# Bacillus subtilis mcpC – Methyl-accepting chemotaxis protein McpC

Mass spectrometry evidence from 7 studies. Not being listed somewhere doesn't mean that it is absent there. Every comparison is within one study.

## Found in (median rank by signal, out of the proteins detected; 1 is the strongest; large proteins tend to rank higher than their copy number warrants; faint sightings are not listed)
- pellicle biofilm [no. 290 of 2500 (1 study)]
- cultured cells [no. 870 of 1700 (6 studies, 160 to 1000)]

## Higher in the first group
- 3% ethanol (60 min) vs untreated, in stressosome deletion strain — Bacillus subtilis PY79 cells with clean deletion of rsbRA-rsbS and all other stressosome components — 1.6-fold (n=3)
- transition phase vs late exponential phase, wild type — Bacillus subtilis 168 cells grown in LB — 3-fold (n=4)

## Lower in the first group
- stressosome component deletion vs wild type, untreated — Bacillus subtilis PY79 cells with clean deletion of rsbRA-rsbS and all other stressosome components vs Bacillus subtilis PY79 wild-type cells — 1.6-fold (n=3)
- ymcA deletion vs wild type, 60 min after shift to 54 °C — Bacillus subtilis cultures grown in LB medium at 37 °C — 3.9-fold (n=3)
- 20 h vs 8 h of biofilm growth — pellicle biofilm of Bacillus subtilis NCIB 3610 — 6.5-fold (n=3)
- 32 h vs 8 h of biofilm growth — pellicle biofilm of Bacillus subtilis NCIB 3610 — 8.5-fold (n=3)